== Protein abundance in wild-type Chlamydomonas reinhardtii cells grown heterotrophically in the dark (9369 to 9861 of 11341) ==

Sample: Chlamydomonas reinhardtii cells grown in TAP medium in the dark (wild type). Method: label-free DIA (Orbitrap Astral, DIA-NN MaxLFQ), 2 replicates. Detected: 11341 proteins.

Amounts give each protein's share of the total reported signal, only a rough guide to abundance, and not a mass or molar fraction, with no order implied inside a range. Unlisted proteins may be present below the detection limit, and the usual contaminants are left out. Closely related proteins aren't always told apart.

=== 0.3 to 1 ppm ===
  CHLRE_01g000050v5 RWP-RK domain-containing protein
  CHLRE_01g001450v5 Uncharacterized protein
  CHLRE_01g002700v5 ARMC9 CTLH-like domain-containing protein
  CHLRE_01g003150v5 Uncharacterized protein
  CHLRE_01g003650v5 Endonuclease/exonuclease/phosphatase domain-containing protein
  CHLRE_01g004850v5 TFIIS N-terminal domain-containing protein
  CHLRE_01g008200v5 Uncharacterized protein
  CHLRE_01g008800v5 Uncharacterized protein
  CHLRE_01g008891v5 Rhodanese domain-containing protein
  CHLRE_01g010816v5 Uncharacterized protein
  CHLRE_01g015150v5 START domain-containing protein
  CHLRE_01g015400v5 Uncharacterized protein
  CHLRE_01g017250v5 Uncharacterized protein
  CHLRE_01g021900v5 tRNA pseudouridine synthase
  CHLRE_01g022850v5 Uncharacterized protein
  CHLRE_01g025767v5 Sfi1 spindle body domain-containing protein
  CHLRE_01g026100v5 Uncharacterized protein
  CHLRE_01g026700v5 Uncharacterized protein
  CHLRE_01g029950v5 Uncharacterized protein
  CHLRE_01g030300v5 Uncharacterized protein
  CHLRE_01g030400v5 Uncharacterized protein
  CHLRE_01g030500v5 Guanylate cyclase domain-containing protein
  CHLRE_01g031550v5 Calcineurin-like phosphoesterase domain-containing protein
  CHLRE_01g036150v5 EF-hand domain-containing protein
  CHLRE_01g036451v5 Methyltransferase domain-containing protein
  CHLRE_01g040450v5 Histidine-containing phosphotransfer protein
  CHLRE_01g041550v5 Protein kinase domain-containing protein
  CHLRE_01g047650v5 F-box domain-containing protein
  CHLRE_01g048102v5 Uncharacterized protein
  CHLRE_01g048800v5 N-acetyltransferase domain-containing protein
  CHLRE_01g049650v5 Kinesin motor domain-containing protein
  CHLRE_01g050700v5 Uncharacterized protein
  CHLRE_01g055966v5 Uncharacterized protein
  CHLRE_02g077925v5 RWD domain-containing protein 3
  CHLRE_02g078150v5 Bromo domain-containing protein
  CHLRE_02g078316v5 Uncharacterized protein
  CHLRE_02g078950v5 Peptidase M11 gametolysin domain-containing protein
  CHLRE_02g079351v5 Uncharacterized protein
  CHLRE_02g082400v5 ubiquitinyl hydrolase 1
  CHLRE_02g084100v5 RNI-like protein
  CHLRE_02g086150v5 F-box domain-containing protein
  CHLRE_02g086400v5 JmjC domain-containing protein
  CHLRE_02g087800v5 Protein kinase domain-containing protein
  CHLRE_02g088450v5 PX domain-containing protein
  CHLRE_02g090550v5 Sulfatase N-terminal domain-containing protein
  CHLRE_02g091193v5 Uncharacterized protein
  CHLRE_02g091300v5 Uncharacterized protein
  CHLRE_02g093850v5 Cyclic nucleotide-binding domain-containing protein
  CHLRE_02g095076v5 Major facilitator superfamily (MFS) profile domain-containing protein
  CHLRE_02g095078v5 BACK domain-containing protein
  CHLRE_02g096950v5 DNA replication checkpoint mediator MRC1 domain-containing protein
  CHLRE_02g098500v5 Uncharacterized protein
  CHLRE_02g098600v5 Protein kinase domain-containing protein
  CHLRE_02g100500v5 Guanylate cyclase domain-containing protein
  CHLRE_02g100700v5 Uncharacterized protein
  CHLRE_02g101550v5 BTB domain-containing protein
  CHLRE_02g101900v5 3'-5' exonuclease domain-containing protein
  CHLRE_02g102700v5 Uncharacterized protein
  CHLRE_02g104100v5 Non-haem dioxygenase N-terminal domain-containing protein
  CHLRE_02g110050v5 Uncharacterized protein
  CHLRE_02g113300v5 RAP domain-containing protein
  CHLRE_02g113626v5 SGNH hydrolase-type esterase domain-containing protein
  CHLRE_02g114750v5 non-specific serine/threonine protein kinase
  CHLRE_02g115550v5 Uncharacterized protein
  CHLRE_02g120350v5 F-box domain-containing protein
  CHLRE_02g141000v5 Dicer-like protein
  CHLRE_02g142366v5 Peptidase M11 gametolysin domain-containing protein
  CHLRE_02g143327v5 Uncharacterized protein
  CHLRE_02g146650v5 Tubulin tyrosine ligase
  CHLRE_03g145447v5 Tubulin tyrosine ligase
  CHLRE_03g146047v5 Serine aminopeptidase S33 domain-containing protein
  CHLRE_03g146607v5 AB hydrolase-1 domain-containing protein
  CHLRE_03g148800v5 O-methyltransferase domain-containing protein
  CHLRE_03g150350v5 AAA+ ATPase domain-containing protein
  CHLRE_03g150800v5 Calcineurin-like phosphoesterase domain-containing protein
  CHLRE_03g154200v5 Transcription elongation factor Eaf N-terminal domain-containing protein
  CHLRE_03g155501v5 Uncharacterized protein
  CHLRE_03g157600v5 RAMA domain-containing protein
  CHLRE_03g158650v5 Uncharacterized protein
  CHLRE_03g159000v5 Uncharacterized protein
  CHLRE_03g159350v5 Nephrocystin 3-like N-terminal domain-containing protein
  CHLRE_03g160953v5 ABC transmembrane type-1 domain-containing protein
  CHLRE_03g161363v5 Uncharacterized protein
  CHLRE_03g162250v5 Uncharacterized protein
  CHLRE_03g163300v5 CDT1 Geminin-binding domain-containing protein
  CHLRE_03g164450v5 Uncharacterized protein
  CHLRE_03g166201v5 Uncharacterized protein
  CHLRE_03g168750v5 Uncharacterized protein
  CHLRE_03g168800v5 Kinesin motor domain-containing protein
  CHLRE_03g172350v5 Uncharacterized protein
  CHLRE_03g173400v5 GB1/RHD3-type G domain-containing protein
  CHLRE_03g173550v5 Uncharacterized protein
  CHLRE_03g173950v5 FIST domain-containing protein
  CHLRE_03g180100v5 Uracil-DNA glycosylase-like domain-containing protein
  CHLRE_03g182650v5 Phospholipid/glycerol acyltransferase domain-containing protein
  CHLRE_03g183550v5 BFN domain-containing protein
  CHLRE_03g183650v5 glycerophosphodiester phosphodiesterase
  CHLRE_03g184850v5 Sugar phosphate transporter domain-containing protein
  CHLRE_03g185450v5 Uncharacterized protein
  CHLRE_03g185950v5 C2HC/C3H-type domain-containing protein
  CHLRE_03g189901v5 Uncharacterized protein
  CHLRE_03g190050v5 Serine/threonine-protein kinase
  CHLRE_03g191750v5 Uncharacterized protein
  CHLRE_03g193400v5 RNA polymerase sigma-70 region 2 domain-containing protein
  CHLRE_03g194700v5 Maltase
  CHLRE_03g195150v5 Uncharacterized protein
  CHLRE_03g195366v5 Uncharacterized protein
  CHLRE_03g196500v5 von Hippel-Lindau disease tumour suppressor beta domain-containing protein
  CHLRE_03g196600v5 Uncharacterized protein
  CHLRE_03g199750v5 Rhodanese domain-containing protein
  CHLRE_03g200800v5 Guanylate cyclase domain-containing protein
  CHLRE_03g201650v5 Uncharacterized protein
  CHLRE_03g202450v5 Uncharacterized protein
  CHLRE_03g202900v5 Uncharacterized protein
  CHLRE_03g207650v5 HMA domain-containing protein
  CHLRE_03g207900v5 Uncharacterized protein
  CHLRE_04g213900v5 Uncharacterized protein
  CHLRE_04g215500v5 Uncharacterized protein
  CHLRE_04g216650v5 DUF98 domain-containing protein
  CHLRE_04g216774v5 PKD domain-containing protein
  CHLRE_04g217917v5 Uncharacterized protein
  CHLRE_04g217919v5 Uncharacterized protein
  CHLRE_04g218050v5 RWP-RK domain-containing protein
  CHLRE_04g220768v5 Uncharacterized protein
  CHLRE_04g222000v5 Nephrocystin 3-like N-terminal domain-containing protein
  CHLRE_04g225800v5 Uncharacterized protein
  CHLRE_04g226200v5 non-specific serine/threonine protein kinase
  CHLRE_04g228850v5 Protein kinase domain-containing protein
  CHLRE_04g228950v5 Uncharacterized protein
  CHLRE_04g229050v5 Protein kinase domain-containing protein
  CHLRE_04g232802v5 PPM-type phosphatase domain-containing protein
  CHLRE_05g230804v5 Uncharacterized protein
  CHLRE_05g232500v5 PAS domain-containing protein
  CHLRE_05g236950v5 Uncharacterized protein
  CHLRE_05g237100v5 FGFR1 oncogene partner (FOP) N-terminal dimerisation domain-containing protein
  CHLRE_05g238260v5 Uncharacterized protein
  CHLRE_05g238301v5 Uncharacterized protein
  CHLRE_05g238374v5 RBR-type E3 ubiquitin transferase
  CHLRE_05g239550v5 Uncharacterized protein
  CHLRE_05g239900v5 Sulfatase N-terminal domain-containing protein
  CHLRE_05g240700v5 SRCR domain-containing protein
  CHLRE_05g246050v5 OTU domain-containing protein
  CHLRE_05g246753v5 Sulfotransferase
  CHLRE_05g247250v5 Uncharacterized protein
  CHLRE_06g249950v5 1-phosphatidylinositol-4-phosphate 5-kinase
  CHLRE_06g256420v5 Cyclin-like domain-containing protein
  CHLRE_06g261550v5 Uncharacterized protein
  CHLRE_06g262750v5 RAP domain-containing protein
  CHLRE_06g263650v5 Multiple C2 domain-containing protein
  CHLRE_06g270900v5 Helicase C-terminal domain-containing protein
  CHLRE_06g272100v5 Initiator tRNA phosphoribosyl transferase
  CHLRE_06g275250v5 Uncharacterized protein
  CHLRE_06g277550v5 CN hydrolase domain-containing protein
  CHLRE_06g278094v5 EGF-like domain-containing protein
  CHLRE_06g278149v5 Uncharacterized protein
  CHLRE_06g278176v5 Uncharacterized protein
  CHLRE_06g278212v5 Uncharacterized protein
  CHLRE_06g279976v5 Uncharacterized protein
  CHLRE_06g280200v5 Uncharacterized protein
  CHLRE_06g280350v5 Flagellar associated protein
  CHLRE_06g281950v5 BACK domain-containing protein
  CHLRE_06g283250v5 Uncharacterized protein
  CHLRE_06g284400v5 Homologous-pairing protein 2 homolog
  CHLRE_06g285451v5 BTBD8 BACK domain-containing protein
  CHLRE_06g285900v5 Flagellar associated protein
  CHLRE_06g287100v5 EF-hand domain-containing protein
  CHLRE_06g287650v5 RING-type domain-containing protein
  CHLRE_06g288050v5 SLC41A/MgtE integral membrane domain-containing protein
  CHLRE_06g289900v5 Uncharacterized protein
  CHLRE_06g290450v5 RRM domain-containing protein
  CHLRE_06g290850v5 LysM domain-containing protein
  CHLRE_06g294100v5 Uncharacterized protein
  CHLRE_06g295150v5 Integral membrane bound transporter domain-containing protein
  CHLRE_06g296300v5 SRCR domain-containing protein
  CHLRE_06g297904v5 HIT domain-containing protein
  CHLRE_06g298000v5 Regulator of chromosome condensation
  CHLRE_06g298500v5 Uncharacterized protein
  CHLRE_06g300100v5 N-acetylglucosaminylphosphatidylinositol deacetylase
  CHLRE_06g301900v5 Uncharacterized protein
  CHLRE_06g303150v5 Protein kinase domain-containing protein
  CHLRE_06g305150v5 PB1 domain-containing protein
  CHLRE_06g307012v5 HNH nuclease domain-containing protein
  CHLRE_06g309750v5 CFA20 domain-containing protein
  CHLRE_07g312400v5 Diacylglycerol kinase
  CHLRE_07g312950v5 Uncharacterized protein
  CHLRE_07g316200v5 Protein kinase domain-containing protein
  CHLRE_07g317650v5 Erythromycin biosynthesis protein CIII-like C-terminal domain-containing protein
  CHLRE_07g318209v5 SET domain-containing protein
  CHLRE_07g318250v5 SET domain-containing protein
  CHLRE_07g318600v5 SHSP domain-containing protein
  CHLRE_07g320750v5 guanylate cyclase
  CHLRE_07g324450v5 Uncharacterized protein
  CHLRE_07g325727v5 ABC1 atypical kinase-like domain-containing protein
  CHLRE_07g327200v5 Glycosyl transferase family 1 domain-containing protein
  CHLRE_07g329861v5 Uncharacterized protein
  CHLRE_07g330800v5 RAP domain-containing protein
  CHLRE_07g331962v5 Uncharacterized protein
  CHLRE_07g334700v5 Autophagy-related protein 101
  CHLRE_07g339000v5 Uncharacterized protein
  CHLRE_07g339450v5 Calcineurin-like phosphoesterase domain-containing protein
  CHLRE_07g341900v5 Uncharacterized protein
  CHLRE_07g341925v5 Uncharacterized protein
  CHLRE_07g344000v5 Sialate O-acetylesterase domain-containing protein
  CHLRE_07g345000v5 NYN domain-containing protein
  CHLRE_07g345001v5 Uncharacterized protein
  CHLRE_07g345200v5 Ppx/GppA phosphatase N-terminal domain-containing protein
  CHLRE_07g346500v5 Ankyrin repeat domain-containing protein
  CHLRE_07g347550v5 ATPase AAA-type core domain-containing protein
  CHLRE_07g348150v5 Uncharacterized protein
  CHLRE_07g350050v5 Wax synthase domain-containing protein
  CHLRE_07g353200v5 Hflx-type G domain-containing protein
  CHLRE_07g354000v5 Uncharacterized protein
  CHLRE_07g355200v5 Uncharacterized protein
  CHLRE_07g355650v5 Ammonium transporter
  CHLRE_07g355700v5 G-patch domain-containing protein
  CHLRE_08g358537v5 Uncharacterized protein
  CHLRE_08g358567v5 Uncharacterized protein
  CHLRE_08g358573v5 Uncharacterized protein
  CHLRE_08g358576v5 Uncharacterized protein
  CHLRE_08g359800v5 Uncharacterized protein
  CHLRE_08g360450v5 Guanylate cyclase domain-containing protein
  CHLRE_08g361900v5 Uncharacterized protein
  CHLRE_08g362500v5 Nuclear condensin complex subunit 3 C-terminal domain-containing protein
  CHLRE_08g363600v5 Sugar phosphate transporter domain-containing protein
  CHLRE_08g368100v5 Uncharacterized protein
  CHLRE_08g372600v5 F-box domain-containing protein
  CHLRE_08g373650v5 F-box domain-containing protein
  CHLRE_08g374200v5 cyclin-dependent kinase
  CHLRE_08g374350v5 von Hippel-Lindau disease tumour suppressor beta domain-containing protein
  CHLRE_08g375301v5 SRR1-like domain-containing protein
  CHLRE_08g380650v5 Glycosyl transferase CAP10 domain-containing protein
  CHLRE_08g381950v5 Protein kinase domain-containing protein
  CHLRE_08g382575v5 Uncharacterized protein
  CHLRE_08g382689v5 Ubiquitin-like domain-containing protein
  CHLRE_08g385800v5 Uncharacterized protein
  CHLRE_09g389726v5 Uncharacterized protein
  CHLRE_09g389838v5 RRM domain-containing protein
  CHLRE_09g390097v5 Protein kinase domain-containing protein
  CHLRE_09g390800v5 HNH domain-containing protein
  CHLRE_09g391875v5 Uncharacterized protein
  CHLRE_09g392850v5 Uncharacterized protein
  CHLRE_09g394050v5 S-acyltransferase
  CHLRE_09g394600v5 Uncharacterized protein
  CHLRE_09g397438v5 Uncharacterized protein
  CHLRE_09g398500v5 Uncharacterized protein
  CHLRE_09g398845v5 Uncharacterized protein
  CHLRE_09g399250v5 SnoaL-like domain-containing protein
  CHLRE_09g400700v5 Uncharacterized protein
  CHLRE_09g401256v5 Methyltransferase FkbM domain-containing protein
  CHLRE_09g402650v5 Protein YIP
  CHLRE_09g403108v5 Tubulin--tyrosine ligase-like protein 9
  CHLRE_09g405350v5 Uncharacterized protein
  CHLRE_09g406500v5 Wings apart-like protein C-terminal domain-containing protein
  CHLRE_09g408400v5 phytol kinase
  CHLRE_09g409550v5 Uncharacterized protein
  CHLRE_09g410150v5 EF-hand domain-containing protein
  CHLRE_09g411150v5 Uncharacterized protein
  CHLRE_09g412050v5 WH2 domain-containing protein
  CHLRE_09g412803v5 Serine incorporator
  CHLRE_09g414100v5 Uncharacterized protein
  CHLRE_09g414350v5 Rad21/Rec8-like protein N-terminal domain-containing protein
  CHLRE_09g417050v5 Nucleotide-diphospho-sugar transferase domain-containing protein
  CHLRE_10g422650v5 Tubulin epsilon and delta complex protein 1 domain-containing protein
  CHLRE_10g423700v5 SRR1-like domain-containing protein
  CHLRE_10g424350v5 LIM zinc-binding domain-containing protein
  CHLRE_10g424750v5 Pyruvate, phosphate dikinase
  CHLRE_10g426200v5 RAP domain-containing protein
  CHLRE_10g428000v5 Fe2OG dioxygenase domain-containing protein
  CHLRE_10g431100v5 Uncharacterized protein
  CHLRE_10g432500v5 Condensin complex subunit 1
  CHLRE_10g432700v5 Sm domain-containing protein
  CHLRE_10g434500v5 Protein kinase domain-containing protein
  CHLRE_10g435750v5 Protein kinase domain-containing protein
  CHLRE_10g437829v5 Rubisco LSMT substrate-binding domain-containing protein
  CHLRE_10g439250v5 Uncharacterized protein
  CHLRE_10g442300v5 Uncharacterized protein
  CHLRE_10g443600v5 Uncharacterized protein
  CHLRE_10g444650v5 Uncharacterized protein
  CHLRE_10g446950v5 WW domain-containing protein
  CHLRE_10g449020v5 Aminotransferase class I/classII large domain-containing protein
  CHLRE_10g450200v5 Uncharacterized protein
  CHLRE_10g450600v5 C2 domain-containing protein
  CHLRE_10g455400v5 Methyltransferase small domain-containing protein
  CHLRE_10g455600v5 Origin recognition complex subunit 1
  CHLRE_10g457550v5 Autophagy-related protein 18
  CHLRE_10g457850v5 Uncharacterized protein
  CHLRE_10g458650v5 Uncharacterized protein
  CHLRE_10g459050v5 Prolyl endopeptidase-like
  CHLRE_10g460100v5 Uncharacterized protein
  CHLRE_10g462650v5 Uncharacterized protein
  CHLRE_10g463250v5 F-box domain-containing protein
  CHLRE_10g466050v5 Uncharacterized protein
  CHLRE_10g466150v5 Uncharacterized protein
  CHLRE_11g467649v5 RAP domain-containing protein
  CHLRE_11g467786v5 Cytochrome P450
  CHLRE_11g467792v5 Uncharacterized protein
  CHLRE_11g467793v5 Uncharacterized protein
  CHLRE_11g467794v5 Uncharacterized protein
  CHLRE_11g468380v5 Uncharacterized protein
  CHLRE_11g475150v5 Uncharacterized protein
  CHLRE_11g477000v5 non-specific serine/threonine protein kinase
  CHLRE_11g477200v5 NmrA-like domain-containing protein
  CHLRE_11g479550v5 Uncharacterized protein
  CHLRE_11g480079v5 Uncharacterized protein
  CHLRE_11g481200v5 Fe2OG dioxygenase domain-containing protein
  CHLRE_11g481700v5 SURP motif domain-containing protein
  CHLRE_11g483351v5 Pherophorin domain-containing protein
  CHLRE_12g484600v5 DNA methyltransferase
  CHLRE_12g485500v5 Prolyl endopeptidase-like
  CHLRE_12g488050v5 Glycosyl hydrolase family 32 N-terminal domain-containing protein
  CHLRE_12g488750v5 Uncharacterized protein
  CHLRE_12g489450v5 Uncharacterized protein
  CHLRE_12g490450v5 Uncharacterized protein
  CHLRE_12g495000v5 Uncharacterized protein
  CHLRE_12g496300v5 Uncharacterized protein
  CHLRE_12g498300v5 Uncharacterized protein
  CHLRE_12g504250v5 Protein kinase domain-containing protein
  CHLRE_12g507200v5 U-box domain-containing protein
  CHLRE_12g509600v5 CMP/dCMP-type deaminase domain-containing protein
  CHLRE_12g510100v5 Cysteine protease
  CHLRE_12g511300v5 Uncharacterized protein
  CHLRE_12g511350v5 Uncharacterized protein
  CHLRE_12g512950v5 Chromate transporter
  CHLRE_12g513000v5 Hexosyltransferase
  CHLRE_12g514900v5 Mitochondrial import inner membrane translocase subunit
  CHLRE_12g515950v5 Rhodanese domain-containing protein
  CHLRE_12g516000v5 NIPSNAP domain-containing protein
  CHLRE_12g517800v5 RING-CH-type domain-containing protein
  CHLRE_12g521100v5 Uncharacterized protein
  CHLRE_12g522200v5 Uncharacterized protein
  CHLRE_12g522500v5 Uncharacterized protein
  CHLRE_12g527350v5 Uncharacterized protein
  CHLRE_12g528300v5 Uncharacterized protein
  CHLRE_12g529700v5 Uncharacterized protein
  CHLRE_12g532650v5 Uncharacterized protein
  CHLRE_12g533600v5 PPPDE domain-containing protein
  CHLRE_12g538900v5 Uncharacterized protein
  CHLRE_12g539050v5 Conserved oligomeric Golgi complex subunit 2
  CHLRE_12g540750v5 Uncharacterized protein
  CHLRE_12g542500v5 Mitochondrial transcription termination factor
  CHLRE_12g543550v5 Uncharacterized protein
  CHLRE_12g546450v5 Rab3-GAP regulatory subunit N-terminal domain-containing protein
  CHLRE_12g547850v5 Uncharacterized protein
  CHLRE_12g547900v5 Mitochondrial carrier protein
  CHLRE_12g548100v5 HECT-type E3 ubiquitin transferase
  CHLRE_12g548201v5 Uncharacterized protein
  CHLRE_12g550000v5 Uncharacterized protein
  CHLRE_12g550277v5 Putative magnesium transporter MRS2-D
  CHLRE_12g551801v5 Exocyst complex component Sec10-like alpha-helical bundle domain-containing protein
  CHLRE_12g553450v5 Cyclic nucleotide-binding domain-containing protein
  CHLRE_12g553950v5 SGNH hydrolase-type esterase domain-containing protein
  CHLRE_12g554929v5 Uncharacterized protein
  CHLRE_12g556200v5 Uncharacterized protein
  CHLRE_12g557000v5 Ubiquitin-like protein ATG12
  CHLRE_12g557400v5 Rad4 beta-hairpin domain-containing protein
  CHLRE_12g560750v5 Uncharacterized protein
  CHLRE_12g561101v5 EGF-like domain-containing protein
  CHLRE_12g561150v5 Uncharacterized protein
  CHLRE_13g562650v5 RRM domain-containing protein
  CHLRE_13g564350v5 non-specific serine/threonine protein kinase
  CHLRE_13g566100v5 Uncharacterized protein
  CHLRE_13g566350v5 Protein kinase domain-containing protein
  CHLRE_13g567500v5 Uncharacterized protein
  CHLRE_13g568550v5 Protein kinase domain-containing protein
  CHLRE_13g569550v5 Polycystin cation channel PKD1/PKD2 domain-containing protein
  CHLRE_13g570500v5 Uncharacterized protein
  CHLRE_13g571800v5 Protein ENHANCED DISEASE RESISTANCE 2 C-terminal domain-containing protein
  CHLRE_13g572100v5 PHD-type domain-containing protein
  CHLRE_13g572200v5 Tyrosine-specific transport protein
  CHLRE_13g572850v5 Peptidase M14 domain-containing protein
  CHLRE_13g574041v5 Glycosyltransferase
  CHLRE_13g582112v5 Uncharacterized protein
  CHLRE_13g583400v5 RAP domain-containing protein
  CHLRE_13g585500v5 Phosphatidic acid phosphatase type 2/haloperoxidase domain-containing protein
  CHLRE_13g586800v5 F-box domain-containing protein
  CHLRE_13g588250v5 Uncharacterized protein
  CHLRE_13g589750v5 Uncharacterized protein
  CHLRE_13g591100v5 EF-hand domain-containing protein
  CHLRE_13g592350v5 Uncharacterized protein
  CHLRE_13g602700v5 Response regulatory domain-containing protein
  CHLRE_13g602800v5 Protein kinase domain-containing protein
  CHLRE_13g606300v5 2'-5'-oligoadenylate synthetase 1 domain-containing protein
  CHLRE_14g613000v5 Uncharacterized protein
  CHLRE_14g614050v5 Uncharacterized protein
  CHLRE_14g615850v5 EF-hand domain-containing protein
  CHLRE_14g616850v5 Uncharacterized protein
  CHLRE_14g619750v5 Uncharacterized protein
  CHLRE_14g621351v5 Uncharacterized protein
  CHLRE_14g625050v5 Protein kinase domain-containing protein
  CHLRE_14g625950v5 Poly A polymerase head domain-containing protein
  CHLRE_14g628500v5 NAD-dependent epimerase/dehydratase domain-containing protein
  CHLRE_14g628600v5 Guanylate cyclase domain-containing protein
  CHLRE_14g631148v5 Peptidase C1A papain C-terminal domain-containing protein
  CHLRE_14g632100v5 BACK domain-containing protein
  CHLRE_14g632759v5 Tryptophan synthase beta chain-like PALP domain-containing protein
  CHLRE_15g638304v5 RAP domain-containing protein
  CHLRE_15g641400v5 Uncharacterized protein
  CHLRE_15g641650v5 Uncharacterized protein
  CHLRE_16g647800v5 PPM-type phosphatase domain-containing protein
  CHLRE_16g648650v5 BACK domain-containing protein
  CHLRE_16g649700v5 SET domain-containing protein
  CHLRE_16g652750v5 Flavin-containing monooxygenase
  CHLRE_16g659500v5 Alpha 1,4-glycosyltransferase domain-containing protein
  CHLRE_16g661750v5 Calcium/calmodulin-dependent protein kinase II association-domain domain-containing protein
  CHLRE_16g662950v5 Uncharacterized protein
  CHLRE_16g663876v5 RCC1-like domain-containing protein
  CHLRE_16g669000v5 Uncharacterized protein
  CHLRE_16g670350v5 Hydroxylysine kinase
  CHLRE_16g671825v5 SET domain-containing protein
  CHLRE_16g673553v5 AB hydrolase-1 domain-containing protein
  CHLRE_16g674150v5 Protein kinase domain-containing protein
  CHLRE_16g676757v5 Phosphate transporter
  CHLRE_16g677800v5 TraB domain-containing protein
  CHLRE_16g678900v5 Response regulatory domain-containing protein
  CHLRE_16g679400v5 S phase cyclin A-associated protein in the endoplasmic reticulum N-terminal domain-containing protein
  CHLRE_16g679893v5 Protein kinase domain-containing protein
  CHLRE_16g681354v5 RING-type domain-containing protein
  CHLRE_16g682699v5 Uncharacterized protein
  CHLRE_16g683259v5 Mitochondrial carrier protein
  CHLRE_16g683707v5 Uncharacterized protein
  CHLRE_16g683819v5 Extradiol ring-cleavage dioxygenase class III enzyme subunit B domain-containing protein
  CHLRE_16g685929v5 Uncharacterized protein
  CHLRE_16g685950v5 Protein kinase domain-containing protein
  CHLRE_16g686550v5 Uncharacterized protein
  CHLRE_16g687700v5 Uncharacterized protein
  CHLRE_16g687800v5 Protein kinase domain-containing protein
  CHLRE_16g688078v5 Uncharacterized protein
  CHLRE_16g688414v5 Uncharacterized protein
  CHLRE_16g689100v5 Pseudouridine synthase RsuA/RluA-like domain-containing protein
  CHLRE_16g691150v5 Pyrrolo-quinoline quinone repeat domain-containing protein
  CHLRE_16g691350v5 Non-specific serine/threonine protein kinase
  CHLRE_16g693819v5 Uncharacterized protein
  CHLRE_16g695851v5 Alpha-ketoglutarate-dependent dioxygenase AlkB-like domain-containing protein
  CHLRE_17g696750v5 HTH myb-type domain-containing protein
  CHLRE_17g698903v5 PAS domain-containing protein
  CHLRE_17g700500v5 BRCT domain-containing protein
  CHLRE_17g700600v5 BTB domain-containing protein
  CHLRE_17g700850v5 Uncharacterized protein
  CHLRE_17g703550v5 BAH domain-containing protein
  CHLRE_17g704050v5 Uncharacterized protein
  CHLRE_17g704150v5 glycerophosphodiester phosphodiesterase
  CHLRE_17g705450v5 U-box domain-containing protein
  CHLRE_17g707150v5 Calcineurin-like phosphoesterase domain-containing protein
  CHLRE_17g707350v5 Uncharacterized protein
  CHLRE_17g710700v5 Uncharacterized protein
  CHLRE_17g712950v5 Uncharacterized protein
  CHLRE_17g713051v5 J domain-containing protein
  CHLRE_17g713150v5 FAS1 domain-containing protein
  CHLRE_17g716650v5 Ubiquitin-like domain-containing protein
  CHLRE_17g717700v5 Uncharacterized protein
  CHLRE_17g720183v5 Membrane protein insertion efficiency factor
  CHLRE_17g721200v5 Uncharacterized protein
  CHLRE_17g722450v5 Uncharacterized protein
  CHLRE_17g723500v5 ABC transporter domain-containing protein
  CHLRE_17g725650v5 Uncharacterized protein
  CHLRE_17g728600v5 Uncharacterized protein
  CHLRE_17g728750v5 Peptidase M11 gametolysin domain-containing protein
  CHLRE_17g735250v5 Uncharacterized protein
  CHLRE_17g738900v5 Uncharacterized protein
  CHLRE_17g740000v5 MYND-type domain-containing protein
  CHLRE_17g742350v5 Uncharacterized protein
  CHLRE_17g746397v5 PsbP C-terminal domain-containing protein
  CHLRE_17g747547v5 Uncharacterized protein
  CHLRE_18g748847v5 O-fucosyltransferase family protein
  CHLRE_18g748897v5 Uncharacterized protein
  CHLRE_18g749147v5 Uncharacterized protein
  CHLRE_18g749747v5 Uncharacterized protein
  CHLRE_19g750947v5 AP2/ERF domain-containing protein
  CLPS1 ATP-dependent Clp protease adapter protein CLPS1, chloroplastic
  Cre01.g800035_4532.1.p
  Cre02.g800188_4532.1.p
  Cre03.g159800_4532.1.p
  Cre03.g800308_4532.1.p
  Cre06.g800664_4532.1.p
  Cre07.g800773_4532.1.p
  Cre08.g800897_4532.1.p
  Cre09.g414000_4532.1.p
  Cre09.g801072_4532.1.p
  Cre10.g801102_4532.1.p
  Cre11.g801320_4532.1.p
  Cre12.g545800_4532.1.p
  Cre12.g801382_4532.1.p
  Cre13.g801577_4532.1.p
  Cre14.g801618_4532.1.p
  Cre14.g801624_4532.1.p
  Cre14.g801660_4532.1.p
  Cre15.g801749_4532.1.p
  Cre16.g801864_4532.1.p
  Cre16.g801884_4532.1.p
  Cre16.g801961_4532.1.p
  Cre24.g802180_4532.1.p
  Cre35.g802211_4532.1.p
  MOC1 Holliday junction resolvase MOC1, chloroplastic